## Proteome of large extracellular vesicles from non-cancerous human ovarian surface epithelial, omental and foreskin fibroblast cell lines [1-255 of 1785]

Medium and large extracellular vesicles (over about 200 nm) were collected from cultured non-cancerous human cell lines: two ovarian surface epithelial lines (HOSE1, HOSE2), a foreskin fibroblast line (HFF2) and an omental line (MTK). They served as controls for vesicles released by high-grade serous ovarian carcinoma lines. Large vesicles pellet at moderate centrifugal force, before small vesicles are collected by ultracentrifugation.

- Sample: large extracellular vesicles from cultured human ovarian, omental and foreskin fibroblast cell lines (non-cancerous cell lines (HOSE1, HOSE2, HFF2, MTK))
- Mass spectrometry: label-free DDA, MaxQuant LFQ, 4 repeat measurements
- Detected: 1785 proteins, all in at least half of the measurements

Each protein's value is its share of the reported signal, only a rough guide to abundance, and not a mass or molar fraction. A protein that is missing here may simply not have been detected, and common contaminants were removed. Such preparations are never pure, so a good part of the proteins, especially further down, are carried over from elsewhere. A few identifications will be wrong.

| Gene | Name | Amount (%) | Annotated in |
| --- | --- | --- | --- |
| ACTG1 | Actin, cytoplasmic 2 | 5.5 | cytoplasm and cytoskeleton |
| H2AC18/H2AC20/H2AC11/… | Histone H2A type 2-A | 2.9 | nucleus and chromosome |
| H2BC3/H2BC21/H2BC17/… | Histone H2B type 1-B | 2.8 | nucleus and chromosome |
| H4C1 | Histone H4 | 2.3 | nucleus and chromosome |
| H3C1/H3-4 | Histone H3.1 | 2.1 | nucleus and chromosome |
| VIM | Vimentin | 2 | cytoplasm and cytoskeleton |
| CALR | Calreticulin | 1.9 | endoplasmic reticulum and cytoplasm |
| CSE1L | Exportin-2 | 1.8 | cytoplasm and nucleus |
| HSPA5 | Endoplasmic reticulum chaperone BiP | 1.5 | endoplasmic reticulum and melanosome |
| PPIB | Peptidyl-prolyl cis-trans isomerase B | 1.4 | virion and endoplasmic reticulum |
| HSP90B1 | Endoplasmin | 1.3 | endoplasmic reticulum and sarcoplasmic reticulum lumen |
| ANXA2/ANXA2P2 | Annexin A2 | 1.3 | secreted and extracellular space |
| PDIA3 | Protein disulfide-isomerase A3 | 1.3 | endoplasmic reticulum and melanosome |
| ANXA5 | Annexin A5 | 1.2 |  |
| YWHAE | 14-3-3 protein epsilon | 1.2 | nucleus and cytoplasm |
| CORO1B | Coronin-1B | 1 | cytoplasm and cytoskeleton |
| SOD2 | Superoxide dismutase [Mn], mitochondrial | 1 | mitochondrion |
| P4HB | Protein disulfide-isomerase | 1 | endoplasmic reticulum and melanosome |
| LDHA | L-lactate dehydrogenase A chain | 0.93 | cytoplasm |
| HSPD1 | 60 kDa heat shock protein, mitochondrial | 0.89 | mitochondrion |
| ENO1 | Alpha-enolase | 0.87 | cytoplasm and cell membrane |
| MSN | Moesin | 0.82 | cell membrane and cytoplasm |
| H2BC13/H2BC9/H2BC15/… | Histone H2B type 1-L | 0.8 | nucleus and chromosome |
| ATP5F1B | ATP synthase F(1) complex subunit beta, mitochondrial | 0.75 | mitochondrion |
| SERPINH1 | Serpin H1 | 0.75 | endoplasmic reticulum |
| YWHAZ | 14-3-3 protein zeta/delta | 0.7 | cytoplasm and melanosome |
| GAPDH | Glyceraldehyde-3-phosphate dehydrogenase | 0.64 | cytoplasm and cytosol |
| EEF1A1/EEF1A1P5 | Elongation factor 1-alpha 1 | 0.58 | cytoplasm and nucleus |
| CALU | Calumenin | 0.58 | endoplasmic reticulum and Golgi |
| ACTN4 | Alpha-actinin-4 | 0.54 | nucleus and cytoplasm |
| ALDOA | Fructose-bisphosphate aldolase A | 0.53 | cytoplasm and myofibril |
| PDIA6 | Protein disulfide-isomerase A6 | 0.51 | endoplasmic reticulum and cell membrane |
| PKM | Pyruvate kinase PKM | 0.51 | cytoplasm and nucleus |
| TPM4 | Tropomyosin alpha-4 chain | 0.49 | cytoplasm and cytoskeleton |
| H1-2 | Histone H1.2 | 0.48 | nucleus and chromosome |
| RPLP2 | Large ribosomal subunit protein P2 | 0.47 |  |
| MYH9 | Myosin-9 | 0.45 | cytoplasm and cytoskeleton |
| PDIA4 | Protein disulfide-isomerase A4 | 0.44 | endoplasmic reticulum and melanosome |
| LAMP1 | Lysosome-associated membrane glycoprotein 1 | 0.41 | lysosome and endosome membrane |
| PRKCSH | Glucosidase 2 subunit beta | 0.4 | endoplasmic reticulum |
| PSMA4 | Proteasome subunit alpha type-4 | 0.4 | cytoplasm and nucleus |
| MYDGF | Myeloid-derived growth factor | 0.39 | secreted and endoplasmic reticulum |
| HSP90AA1 | Heat shock protein HSP 90-alpha | 0.39 | nucleus and cytoplasm |
| ACTN1 | Alpha-actinin-1 | 0.37 | cytoplasm and cytoskeleton |
| LGALS1 | Galectin-1 | 0.36 | secreted and extracellular space |
| FLNA | Filamin-A | 0.36 | cytoplasm and cell cortex |
| TPI1 | Triosephosphate isomerase | 0.36 | cytoplasm |
| TXNDC5 | Thioredoxin domain-containing protein 5 | 0.35 | endoplasmic reticulum |
| H1-5 | Histone H1.5 | 0.35 | nucleus and chromosome |
| CD44 | CD44 antigen | 0.34 | cell membrane and cell projection |
| HSPA8 | Heat shock cognate 71 kDa protein | 0.33 | cytoplasm and melanosome |
| TUBA1B | Tubulin alpha-1B chain | 0.33 | cytoplasm and cytoskeleton |
| NME1 | Nucleoside diphosphate kinase A | 0.31 | cytoplasm and nucleus |
| MFGE8 | Lactadherin | 0.3 | membrane and secreted |
| MDH2 | Malate dehydrogenase, mitochondrial | 0.3 | mitochondrion |
| PFN1 | Profilin-1 | 0.29 | cytoplasm and cytoskeleton |
| ANXA1 | Annexin A1 | 0.28 | nucleus and cytoplasm |
| RCN1 | Reticulocalbin-1 | 0.28 | endoplasmic reticulum |
| RPS27A/UBC/UBB/… | Ubiquitin-ribosomal protein eS31 fusion protein | 0.27 | cytoplasm and nucleus |
| PRDX1 | Peroxiredoxin-1 | 0.27 | cytoplasm and melanosome |
| CAP1 | Adenylyl cyclase-associated protein 1 | 0.26 | cell membrane |
| ATP5F1A | ATP synthase F(1) complex subunit alpha, mitochondrial | 0.26 | mitochondrion and cell membrane |
| LDHB | L-lactate dehydrogenase B chain | 0.26 | cytoplasm and mitochondrion |
| RPLP0/RPLP0P6 | Large ribosomal subunit protein uL10 | 0.26 | nucleus and cytoplasm |
| MYL6 | Myosin light polypeptide 6 | 0.25 |  |
| ATP5F1D | ATP synthase F(1) complex subunit delta, mitochondrial | 0.24 | mitochondrion |
| RPS16 | Small ribosomal subunit protein uS9 | 0.24 | cytoplasm and nucleus |
| YWHAG | 14-3-3 protein gamma | 0.24 | cytoplasm and cytosol |
| VCP | Transitional endoplasmic reticulum ATPase | 0.24 | cytoplasm and cytosol |
| RPLP1 | Large ribosomal subunit protein P1 | 0.24 |  |
| RPL12 | Large ribosomal subunit protein uL11 | 0.23 | cytoplasm |
| TKT | Transketolase | 0.23 |  |
| CFL1 | Cofilin-1 | 0.23 | nucleus and cytoplasm |
| H1-4 | Histone H1.4 | 0.23 | nucleus and chromosome |
| PPIA | Peptidyl-prolyl cis-trans isomerase A | 0.22 | cytoplasm and secreted |
| RTN4 | Reticulon-4 | 0.22 | endoplasmic reticulum and cell membrane |
| VCL | Vinculin | 0.21 | cell membrane and cell junction |
| PGAM1 | Phosphoglycerate mutase 1 | 0.21 |  |
| CAVIN1 | Caveolae-associated protein 1 | 0.21 | membrane and caveola |
| EDIL3 | EGF-like repeat and discoidin I-like domain-containing protein 3 | 0.2 | secreted |
| CCT8 | T-complex protein 1 subunit theta | 0.2 | cytoplasm and cytoskeleton |
| YWHAB | 14-3-3 protein beta/alpha | 0.2 | cytoplasm and melanosome |
| PSMB6 | Proteasome subunit beta type-6 | 0.2 | cytoplasm and nucleus |
| AHNAK | Neuroblast differentiation-associated protein AHNAK | 0.2 | nucleus |
| CD59 | CD59 glycoprotein | 0.2 | cell membrane and secreted |
| S100A6 | Protein S100-A6 | 0.2 | nucleus and cytoplasm |
| GDI2 | Rab GDP dissociation inhibitor beta | 0.19 | cytoplasm and membrane |
| PSMA7 | Proteasome subunit alpha type-7 | 0.19 | cytoplasm and nucleus |
| S100A11 | Protein S100-A11 | 0.19 | cytoplasm and nucleus |
| HSPB1 | Heat shock protein beta-1 | 0.19 | cytoplasm and nucleus |
| CRYZ | Quinone oxidoreductase | 0.19 | cytoplasm |
| RPL10A | Large ribosomal subunit protein uL1 | 0.19 | cytoplasm |
| ERP29 | Endoplasmic reticulum resident protein 29 | 0.19 | endoplasmic reticulum and melanosome |
| PSMA5 | Proteasome subunit alpha type-5 | 0.18 | cytoplasm and nucleus |
| PSMA6 | Proteasome subunit alpha type-6 | 0.18 | cytoplasm and nucleus |
| HSPE1 | 10 kDa heat shock protein, mitochondrial | 0.18 | mitochondrion |
| TUBB4B | Tubulin beta-4B chain | 0.18 | cytoplasm and cytoskeleton |
| H2AZ2/H2AZ1 | Histone H2A.V | 0.18 | nucleus and chromosome |
| GANAB | Neutral alpha-glucosidase AB | 0.18 | endoplasmic reticulum and Golgi |
| TUBB | Tubulin beta chain | 0.18 | cytoplasm and cytoskeleton |
| AKR1B1 | Aldo-keto reductase family 1 member B1 | 0.18 | cytoplasm |
| ITGB1 | Integrin beta-1 | 0.18 | cell membrane and cell projection |
| PSMB1 | Proteasome subunit beta type-1 | 0.18 | cytoplasm and nucleus |
| HLA-A | HLA class I histocompatibility antigen, A alpha chain | 0.18 | cell membrane and endoplasmic reticulum |
| TXNRD1 | Thioredoxin reductase 1, cytoplasmic | 0.17 | cytoplasm and nucleus |
| TAGLN | Transgelin | 0.17 | cytoplasm |
| FKBP2 | Peptidyl-prolyl cis-trans isomerase FKBP2 | 0.17 | endoplasmic reticulum |
| YWHAQ | 14-3-3 protein theta | 0.17 | cytoplasm |
| FKBP10 | Peptidyl-prolyl cis-trans isomerase FKBP10 | 0.16 | endoplasmic reticulum |
| LMNA | Prelamin-A/C | 0.16 | nucleus and nucleoplasm |
| UCHL1 | Ubiquitin carboxyl-terminal hydrolase isozyme L1 | 0.16 | cytoplasm and endoplasmic reticulum |
| SOD1 | Superoxide dismutase [Cu-Zn] | 0.16 | cytoplasm and nucleus |
| FTH1 | Ferritin heavy chain | 0.15 | cytoplasm and lysosome |
| PSMB4 | Proteasome subunit beta type-4 | 0.15 | cytoplasm and nucleus |
| PSMA1 | Proteasome subunit alpha type-1 | 0.15 | cytoplasm and nucleus |
| CCT2 | T-complex protein 1 subunit beta | 0.15 | cytoplasm |
| ANXA6 | Annexin A6 | 0.15 | cytoplasm and melanosome |
| MVP | Major vault protein | 0.15 | cytoplasm and nucleus |
| TUBB2B | Tubulin beta-2B chain | 0.15 | cytoplasm and cytoskeleton |
| MYL12B | Myosin regulatory light chain 12B | 0.15 |  |
| GSTO1 | Glutathione S-transferase omega-1 | 0.14 | cytoplasm and cytosol |
| ITGA2 | Integrin alpha-2 | 0.14 | membrane |
| MIF | Macrophage migration inhibitory factor | 0.14 | secreted and cytoplasm |
| TALDO1 | Transaldolase | 0.14 | nucleus and cytoplasm |
| UGGT1 | UDP-glucose:glycoprotein glucosyltransferase 1 | 0.14 | endoplasmic reticulum |
| RCN3 | Reticulocalbin-3 | 0.14 | endoplasmic reticulum |
| HSP90AB1 | Heat shock protein HSP 90-beta | 0.14 | cytoplasm and melanosome |
| MANF | Mesencephalic astrocyte-derived neurotrophic factor | 0.14 | secreted and endoplasmic reticulum |
| CANX | Calnexin | 0.14 | endoplasmic reticulum and mitochondrion |
| GSTP1 | Glutathione S-transferase P | 0.14 | cytoplasm and mitochondrion |
| TPM2 | Tropomyosin beta chain | 0.13 | cytoplasm and cytoskeleton |
| PRDX4 | Peroxiredoxin-4 | 0.13 | cytoplasm and endoplasmic reticulum |
| CLTC | Clathrin heavy chain 1 | 0.13 | cytoplasmic vesicle membrane and membrane |
| PGK1 | Phosphoglycerate kinase 1 | 0.13 | cytoplasm and cytosol |
| PRDX3 | Thioredoxin-dependent peroxide reductase, mitochondrial | 0.13 | mitochondrion and cytoplasm |
| FLNC | Filamin-C | 0.13 | cytoplasm and membrane |
| LAMP2 | Lysosome-associated membrane glycoprotein 2 | 0.13 | lysosome and endosome membrane |
| PSMB2 | Proteasome subunit beta type-2 | 0.13 | cytoplasm and nucleus |
| BSG | Basigin | 0.13 | melanosome and cell membrane |
| COL1A1 | Collagen alpha-1(I) chain | 0.13 | secreted and extracellular space |
| SPARC | SPARC | 0.13 | secreted and extracellular space |
| PSMA3 | Proteasome subunit alpha type-3 | 0.13 | cytoplasm and nucleus |
| NME2 | Nucleoside diphosphate kinase B | 0.13 | cytoplasm and cell projection |
| MDH1 | Malate dehydrogenase, cytoplasmic | 0.13 | cytoplasm and cytosol |
| PSMB3 | Proteasome subunit beta type-3 | 0.13 | cytoplasm and nucleus |
| CCT6A | T-complex protein 1 subunit zeta | 0.13 | cytoplasm |
| KLC1 | Kinesin light chain 1 | 0.13 | cell projection and growth cone |
| IDE | Insulin-degrading enzyme | 0.13 | cytoplasm and cytosol |
| CD81 | CD81 antigen | 0.12 | cell membrane and basolateral cell membrane |
| STAT1 | Signal transducer and activator of transcription 1-alpha/beta | 0.12 | cytoplasm and nucleus |
| NPM1 | Nucleophosmin | 0.12 | nucleus and nucleolus |
| CNPY2 | Protein canopy homolog 2 | 0.12 | endoplasmic reticulum |
| TPM3 | Tropomyosin alpha-3 chain | 0.12 | cytoplasm and cytoskeleton |
| PSMA2 | Proteasome subunit alpha type-2 | 0.12 | cytoplasm and nucleus |
| CALD1 | Caldesmon | 0.12 | cytoplasm and cytoskeleton |
| CCT5 | T-complex protein 1 subunit epsilon | 0.12 | cytoplasm and cytoskeleton |
| ARHGDIA | Rho GDP-dissociation inhibitor 1 | 0.12 | cytoplasm |
| ACTR3 | Actin-related protein 3 | 0.11 | cytoplasm and cytoskeleton |
| TLN1 | Talin-1 | 0.11 | cell projection and ruffle membrane |
| NUCB1 | Nucleobindin-1 | 0.11 | Golgi and cytoplasm |
| GOT2 | Aspartate aminotransferase, mitochondrial | 0.11 | mitochondrion and cell membrane |
| C1QBP | Complement component 1 Q subcomponent-binding protein, mitochondrial | 0.11 | mitochondrion and nucleus |
| PSMB5 | Proteasome subunit beta type-5 | 0.11 | cytoplasm and nucleus |
| TAGLN2 | Transgelin-2 | 0.1 |  |
| NUCB2 | Nucleobindin-2 | 0.1 | Golgi and membrane |
| EEF2 | Elongation factor 2 | 0.1 | cytoplasm and nucleus |
| PLS3 | Plastin-3 | 0.1 | cytoplasm |
| SEPTIN2 | Septin-2 | 0.1 | cytoplasm and cytoskeleton |
| ERO1A | ERO1-like protein alpha | 0.099 | endoplasmic reticulum and Golgi |
| FSCN1 | Fascin | 0.097 | cytoplasm and cytosol |
| NT5E | 5'-nucleotidase | 0.097 | cell membrane |
| TXN | Thioredoxin | 0.097 | nucleus and cytoplasm |
| FKBP9 | Peptidyl-prolyl cis-trans isomerase FKBP9 | 0.097 | endoplasmic reticulum |
| HNRNPA2B1 | Heterogeneous nuclear ribonucleoproteins A2/B1 | 0.096 | nucleus and nucleoplasm |
| HYOU1 | Hypoxia up-regulated protein 1 | 0.096 | endoplasmic reticulum |
| CD63 | CD63 antigen | 0.096 | cell membrane and lysosome |
| CLIC1 | Chloride intracellular channel protein 1 | 0.095 | nucleus and cytoplasm |
| SLC3A2 | Amino acid transporter heavy chain SLC3A2 | 0.094 | apical cell membrane and cell membrane |
| H3-7 | Histone H3-7 | 0.094 | nucleus and chromosome |
| FH | Fumarate hydratase, mitochondrial | 0.093 | mitochondrion and cytoplasm |
| DPYSL2 | Dihydropyrimidinase-related protein 2 | 0.093 | cytoplasm and cytosol |
| FLNB | Filamin-B | 0.093 | cytoplasm and cell cortex |
| COTL1 | Coactosin-like protein | 0.092 | cytoplasm and cytoskeleton |
| GPI | Glucose-6-phosphate isomerase | 0.092 | cytoplasm and secreted |
| COL1A2 | Collagen alpha-2(I) chain | 0.092 | secreted and extracellular space |
| CCT7 | T-complex protein 1 subunit eta | 0.092 | cytoplasm |
| CTSD | Cathepsin D | 0.092 | lysosome and melanosome |
| RAB6A | Ras-related protein Rab-6A | 0.091 | Golgi and cytoplasmic vesicle |
| GLUD1/GLUD2 | Glutamate dehydrogenase 1, mitochondrial | 0.091 | mitochondrion and endoplasmic reticulum |
| FTL | Ferritin light chain | 0.09 | cytoplasmic vesicle and autophagosome |
| WDR1 | WD repeat-containing protein 1 | 0.089 | cytoplasm and cytoskeleton |
| PSME2 | Proteasome activator complex subunit 2 | 0.089 |  |
| EEF1G | Elongation factor 1-gamma | 0.088 |  |
| SEPTIN11 | Septin-11 | 0.088 | cytoplasm and cytoskeleton |
| CLIC4 | Chloride intracellular channel protein 4 | 0.088 | cytoplasm and cytoskeleton |
| ALDOC | Fructose-bisphosphate aldolase C | 0.088 |  |
| SMC4 | Structural maintenance of chromosomes protein 4 | 0.087 | nucleus and cytoplasm |
| IQGAP1 | Ras GTPase-activating-like protein IQGAP1 | 0.087 | cell membrane and nucleus |
| RPSA/RPSA2 | Small ribosomal subunit protein uS2 | 0.086 | cell membrane and cytoplasm |
| TUBB8 | Tubulin beta-8 chain | 0.086 | cytoplasm and cytoskeleton |
| PSMB7 | Proteasome subunit beta type-7 | 0.086 | cytoplasm and nucleus |
| HLA-B | HLA class I histocompatibility antigen, B alpha chain | 0.086 | cell membrane and endoplasmic reticulum |
| P4HA1 | Prolyl 4-hydroxylase subunit alpha-1 | 0.086 | endoplasmic reticulum |
| ICAM1 | Intercellular adhesion molecule 1 | 0.085 | membrane |
| TXNDC12 | Thioredoxin domain-containing protein 12 | 0.084 | endoplasmic reticulum |
| ACTR2 | Actin-related protein 2 | 0.084 | cytoplasm and cytoskeleton |
| CTSB | Cathepsin B | 0.083 | lysosome and melanosome |
| YWHAH | 14-3-3 protein eta | 0.082 |  |
| CCT3 | T-complex protein 1 subunit gamma | 0.082 | cytoplasm |
| SLC1A5 | Neutral amino acid transporter B(0) | 0.081 | cell membrane and melanosome |
| EZR | Ezrin | 0.081 | apical cell membrane and cell projection |
| RPL7A | Large ribosomal subunit protein eL8 | 0.08 | cytoplasm |
| RPS12 | Small ribosomal subunit protein eS12 | 0.08 | cytoplasm and nucleus |
| QARS1 | Glutamine--tRNA ligase | 0.079 | cytoplasm and cytosol |
| THY1 | Thy-1 membrane glycoprotein | 0.078 | cell membrane |
| RPS3 | Small ribosomal subunit protein uS3 | 0.078 | cytoplasm and nucleus |
| COL6A1 | Collagen alpha-1(VI) chain | 0.078 | secreted and extracellular space |
| HEXB | Beta-hexosaminidase subunit beta | 0.078 | lysosome and cytoplasmic vesicle |
| THBS1 | Thrombospondin-1 | 0.078 | secreted and cell surface |
| ERP44 | Endoplasmic reticulum resident protein 44 | 0.078 | endoplasmic reticulum |
| PSAP | Prosaposin | 0.077 | lysosome and secreted |
| ARPC4 | Actin-related protein 2/3 complex subunit 4 | 0.077 | cytoplasm and cytoskeleton |
| NCL | Nucleolin | 0.075 | nucleus and nucleolus |
| GNAI3 | Guanine nucleotide-binding protein G(i) subunit alpha-3 | 0.075 | cytoplasm and cell membrane |
| PRDX6 | Peroxiredoxin-6 | 0.075 | cytoplasm and lysosome |
| HLA-C | HLA class I histocompatibility antigen, C alpha chain | 0.074 | cell membrane and endoplasmic reticulum |
| CAPZB | F-actin-capping protein subunit beta | 0.074 | cytoplasm and cytoskeleton |
| RPS3A | Small ribosomal subunit protein eS1 | 0.073 | cytoplasm and nucleus |
| ERAP1 | Endoplasmic reticulum aminopeptidase 1 | 0.073 | endoplasmic reticulum |
| XRCC5 | X-ray repair cross-complementing protein 5 | 0.073 | nucleus and nucleolus |
| PARK7 | Parkinson disease protein 7 | 0.072 | cell membrane and cytoplasm |
| HTRA1 | Serine protease HTRA1 | 0.072 | cell membrane and secreted |
| H3-3A | Histone H3.3 | 0.072 | nucleus and chromosome |
| HNRNPU | Heterogeneous nuclear ribonucleoprotein U | 0.072 | nucleus and chromosome |
| RPS6 | Small ribosomal subunit protein eS6 | 0.071 | cytoplasm and nucleus |
| ATP6V1B2 | V-type proton ATPase subunit B, brain isoform | 0.071 | apical cell membrane and melanosome |
| GNB1 | Guanine nucleotide-binding protein G(I)/G(S)/G(T) subunit beta-1 | 0.071 |  |
| GNB4 | Guanine nucleotide-binding protein subunit beta-4 | 0.071 |  |
| GNAI2 | Guanine nucleotide-binding protein G(i) subunit alpha-2 | 0.07 | cytoplasm and cytoskeleton |
| ALCAM | CD166 antigen | 0.07 | cell membrane and cell projection |
| S100A10 | Protein S100-A10 | 0.07 |  |
| SET | Protein SET | 0.07 | cytoplasm and cytosol |
| ARPC2 | Actin-related protein 2/3 complex subunit 2 | 0.069 | cytoplasm and cytoskeleton |
| LMNB2 | Lamin-B2 | 0.068 | nucleus |
| SEPTIN7 | Septin-7 | 0.068 | cytoplasm and chromosome |
| XRCC6 | X-ray repair cross-complementing protein 6 | 0.068 | nucleus and chromosome |
| SERPINE1 | Plasminogen activator inhibitor 1 | 0.068 | secreted |
| GSN | Gelsolin | 0.068 | cytoplasm and cytoskeleton |
| HNRNPA1/HNRNPA1L3/HNRNPA1L2 | Heterogeneous nuclear ribonucleoprotein A1 | 0.068 | nucleus and cytoplasm |
| ARPC1B | Actin-related protein 2/3 complex subunit 1B | 0.068 | cytoplasm and cytoskeleton |
| CAPZA2 | F-actin-capping protein subunit alpha-2 | 0.068 |  |
| HNRNPC | Heterogeneous nuclear ribonucleoproteins C1/C2 | 0.067 | nucleus |
| RPS9 | Small ribosomal subunit protein uS4 | 0.067 | cytoplasm and nucleus |
| ATP6V1A | V-type proton ATPase catalytic subunit A | 0.067 | cytoplasm and cytosol |
| NRP1 | Neuropilin-1 | 0.067 | secreted and mitochondrion |

Besides actin, histones and vimentin, the top of the list is rich in endoplasmic reticulum proteins (calreticulin, BiP, endoplasmin, several protein disulfide-isomerases, PPIB, calumenin) and mitochondrial proteins (HSPD1, SOD2, ATP synthase beta). Large vesicles carry more organelle-derived cargo than small vesicles. Apoptotic bodies and cell debris also pellet at these speeds and may contribute.